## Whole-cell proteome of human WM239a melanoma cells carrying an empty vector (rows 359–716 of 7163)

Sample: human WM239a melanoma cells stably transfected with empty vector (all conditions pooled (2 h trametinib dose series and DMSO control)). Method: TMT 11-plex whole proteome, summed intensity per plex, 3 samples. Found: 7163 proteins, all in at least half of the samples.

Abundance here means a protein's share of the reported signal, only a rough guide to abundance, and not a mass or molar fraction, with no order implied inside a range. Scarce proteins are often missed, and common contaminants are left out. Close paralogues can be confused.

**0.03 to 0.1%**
ACADM [P11310]; ACAT1 [P24752]; ACO2 [Q99798]; ACSL3 [O95573]; ACTR2 [P61160]; ADH5 [P11766]; ADSS2 [P30520]; AHSA1 [O95433]; AIFM1 [O95831]; AK2 [P54819]; AKR1B1 [P15121]; ALCAM [Q13740]; ANP32B [Q92688]; AP2B1 [P63010]; APEH [P13798]; APEX1 [P27695]; ARCN1 [P48444]; ARF4 [P18085]; ARHGDIA [P52565]; ARPC1B [O15143]; ARPC5 [O15511]; ATL3 [Q6DD88]; ATP1B3 [P54709]; ATP5PD [O75947].
ATP6V1C1 [P21283]; ATP6V1E1 [P36543]; ATXN10 [Q9UBB4]; BAZ1B [Q9UIG0]; BTF3 [P20290]; BZW1 [Q7L1Q6]; BZW2 [Q9Y6E2]; C1QBP [Q07021]; CAPN1 [P07384]; CAPN2 [P17655]; CAPRIN1 [Q14444]; CAPZA1 [P52907]; CAPZA2 [P47755]; CBR1 [P16152]; CBX3 [Q13185]; CHD4 [Q14839]; CKAP5 [Q14008]; CLIC4 [Q9Y696]; CLTA [P09496]; CNDP2 [Q96KP4]; CNN3 [Q15417]; COPG1 [Q9Y678]; CORO1B [Q9BR76]; CORO1C [Q9ULV4].
COX4I1 [P13073]; COX5B [P10606]; COX6B1 [P14854]; CSRP1 [P21291]; CTNNB1 [P35222]; CYB5R3 [P00387]; DBI [P07108]; DDX17 [Q92841]; DDX19A [Q9NUU7]; DDX21 [Q9NR30]; DHCR7 [Q9UBM7]; DPP3 [Q9NY33]; DPYSL2 [Q16555]; DSTN [P60981]; DTYMK [P23919]; DUT [P33316]; DYNLL1 [P63167]; EEA1 [Q15075]; EFTUD2 [Q15029]; EHD1 [Q9H4M9]; EIF2S2 [P20042]; EIF3C/EIF3CL [Q99613]; EIF3I [Q13347]; EIF3L [Q9Y262].
EIF4B [P23588]; EIF4G2 [P78344]; EIF4H [Q15056]; EIF5B [O60841]; ELAVL1 [Q15717]; EPB41L2 [O43491]; EPHX1 [P07099]; ERH [P84090]; ERP29 [P30040]; ERP44 [Q9BS26]; ESYT1 [Q9BSJ8]; ETF1 [P62495]; ETFA [P13804]; ETFB [P38117]; EZR [P15311]; FABP5 [Q01469]; FABP7 [O15540]; FARSB [Q9NSD9]; FKBP10 [Q96AY3]; FKBP4 [Q02790]; FKBP9 [O95302]; FLNB [O75369]; FUBP1 [Q96AE4]; FUS [P35637].
G3BP1 [Q13283]; G3BP2 [Q9UN86]; GALNT2 [Q10471]; GART [P22102]; GDF15 [Q99988]; GLO1 [Q04760]; GLUD1 [P00367]; GMPS [P49915]; GNB1 [P62873]; GNS [P15586]; GPX4 [P36969]; GSPT1 [P15170]; GSR [P00390]; GSTM3 [P21266]; GTF2I [P78347]; H1-4 [P10412]; HARS1 [P12081]; HDLBP [Q00341]; HM13 [Q8TCT9]; HNRNPUL1 [Q9BUJ2]; HNRNPUL2 [Q1KMD3]; HP1BP3 [Q5SSJ5]; HSD17B10 [Q99714]; IARS2 [Q9NSE4].
IGF2BP3 [O00425]; IGF2R [P11717]; IPO7 [O95373]; ITGAV [P06756]; ITGB3 [P05106]; KHDRBS1 [Q07666]; LAMP1 [P11279]; LARS1 [Q9P2J5]; LASP1 [Q14847]; LGALS3 [P17931]; LMNB2 [Q03252]; LUC7L2 [Q9Y383]; MACF1 [Q9UPN3]; MACROH2A1 [O75367]; MAPK1 [P28482]; MAPRE1 [Q15691]; MARS1 [P56192]; MAT2A [P31153]; MCM3 [P25205]; MMP1 [P03956]; MT-CO2 [P00403]; MYL12A/MYL12B/MYL9 [P19105]; MYO1B [O43795]; MYO1C [O00159].
NACA [E9PAV3]; NAP1L1 [P55209]; NASP [P49321]; NDUFA4 [O00483]; NDUFS1 [P28331]; NIBAN2 [Q96TA1]; NNT [Q13423]; NPEPPS [P55786]; NSF [P46459]; NUCB1 [Q02818]; NUDC [Q9Y266]; NUMA1 [Q14980]; NUP93 [Q8N1F7]; OPA1 [O60313]; PACSIN2 [Q9UNF0]; PAICS [P22234]; PCMT1 [P22061]; PDCD6IP [Q8WUM4]; PDHA1 [P08559]; PEBP1 [P30086]; PFAS [O15067]; PGAM1 [P18669]; PGD [P52209]; PGM1 [P36871].
PGM2 [Q96G03]; PGRMC1 [O00264]; PLIN3 [O60664]; PLOD3 [O60568]; PPP1CB [P62140]; PPP2CA [P67775]; PRDX2 [P32119]; PRDX3 [P30048]; PRDX5 [P30044]; PRMT1 [Q99873]; PRPF19 [Q9UMS4]; PSAT1 [Q9Y617]; PSMA2 [P25787]; PSMA4 [P25789]; PSMA5 [P28066]; PSMA6 [P60900]; PSMA7 [O14818]; PSMB1 [P20618]; PSMB5 [P28074]; PSMC1 [P62191]; PSMC3 [P17980]; PSMC5 [P62195]; PSMC6 [P62333]; PSMD11 [O00231].
PSMD12 [O00232]; PSMD13 [Q9UNM6]; PSMD6 [Q15008]; PSME1 [Q06323]; PTGES3 [Q15185]; PTMA [P06454]; PYGL [P06737]; RAB11B [Q15907]; RAB14 [P61106]; RAB2A [P61019]; RAB5C [P51148]; RAB6A [P20340]; RAD23B [P54727]; RALY [Q9UKM9]; RANBP1 [P43487]; RANBP2 [P49792]; RANGAP1 [P46060]; RBMX [P38159]; RCN1 [Q15293]; RCN2 [Q14257]; RECQL [P46063]; RNH1 [P13489]; RNPEP [Q9H4A4]; RO60 [P10155].
RPL14 [P50914]; RPL15 [P61313]; RPL18A [Q02543]; RPL21 [P46778]; RPL27 [P61353]; RPL27A [P46776]; RPL30 [P62888]; RPL31 [P62899]; RPL35A [P18077]; RPL36 [Q9Y3U8]; RPL36A [P83881]; RPS10 [P46783]; RPS20 [P60866]; RPS21 [P63220]; RPS26/RPS26P11 [P62854]; RPS28 [P62857]; RTCB [Q9Y3I0]; RTN4 [Q9NQC3]; RTRAF [Q9Y224]; RUVBL1 [Q9Y265]; RUVBL2 [Q9Y230]; S100B [P04271]; SAE1 [Q9UBE0]; SCARB2 [Q14108].
SCRN1 [Q12765]; SEC22B [O75396]; SEC31A [O94979]; SEPTIN7 [Q16181]; SF3A1 [Q15459]; SF3B1 [O75533]; SF3B2 [Q13435]; SF3B3 [Q15393]; SH3BGRL3 [Q9H299]; SLC25A13 [Q9UJS0]; SLC25A6 [P12236]; SMC2 [O95347]; SMC4 [Q9NTJ3]; SMS [P52788]; SNRNP70 [P08621]; SNRPD2 [P62316]; SRI [P30626]; SRRT [Q9BXP5]; SRSF2 [Q01130]; SRSF3 [P84103]; SRSF6 [Q13247]; SRSF7 [Q16629]; STK10 [O94804]; STMN1 [P16949].
STOM [P27105]; STT3A [P46977]; SUCLG2 [Q96I99]; TES [Q9UGI8]; TMED10 [P49755]; TMSB10 [P63313]; TNPO1 [Q92973]; TOP1 [P11387]; TPM3 [P06753]; TRAP1 [Q12931]; TUBA1C [Q9BQE3]; TWF2 [Q6IBS0]; U2AF2 [P26368]; UBA2 [Q9UBT2]; UBE2L3/UBE2L5 [P68036]; UBE2M [P61081]; UBE2N/UBE2NL [P61088]; UBE2V1 [Q13404]; UGDH [O60701]; UQCRC1 [P31930]; UQCRC2 [P22695]; USO1 [O60763]; USP5 [P45974]; VCL [P18206].
VDAC2 [P45880]; VDAC3 [Q9Y277]; VPS28 [Q9UK41]; WDR12 [Q9GZL7]; XPO1 [O14980]; YARS1 [P54577]; YBX1 [P67809].

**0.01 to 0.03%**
ACAT2 [Q9BWD1]; ACOT7 [O00154]; AFG3L2 [Q9Y4W6]; AIMP1 [Q12904]; ANKS1A [Q92625]; BPNT1 [O95861]; CCAR2 [Q8N163]; DCTN1 [Q14203]; DCTN2 [Q13561]; DDX46 [Q7L014]; DIAPH1 [O60610]; EIF3E [P60228]; EIF3G [O75821]; FEN1 [P39748]; FLII [Q13045]; FXR1 [P51114]; GFM1 [Q96RP9]; GPNMB [Q14956]; H2AC21 [Q8IUE6]; HSD17B4 [P51659]; IDH3A [P50213]; ITGB1 [P05556].
KLC1 [Q07866]; LETM1 [O95202]; LRPAP1 [P30533]; MTDH [Q86UE4]; MTHFD1L [Q6UB35]; MYBBP1A [Q9BQG0]; MYDGF [Q969H8]; NDUFS3 [O75489]; NSUN2 [Q08J23]; OGDH [Q02218]; PAFAH1B1 [P43034]; PAPSS1 [O43252]; PRKAR1A [P10644]; PRMT5 [O14744]; PSMB3 [P49720]; PSMB4 [P28070]; PSMB7 [Q99436]; RBBP7 [Q16576]; RPL22 [P35268]; RPL38 [P63173]; RPS6KA3 [P51812]; SARNP [P82979].
SBDS [Q9Y3A5]; SDHA [P31040]; SERPINB2 [P05120]; SH3BGRL [O75368]; SMARCC1 [Q92922]; SNX3 [O60493]; SRP14 [P37108]; SRP68 [Q9UHB9]; SRP72 [O76094]; SRP9 [P49458]; SSR1 [P43307]; TCOF1 [Q13428]; TMOD3 [Q9NYL9]; TPP2 [P29144]; TRA2B [P62995]; UPF1 [Q92900]; USP14 [P54578]; USP7 [Q93009]; YWHAH [Q04917].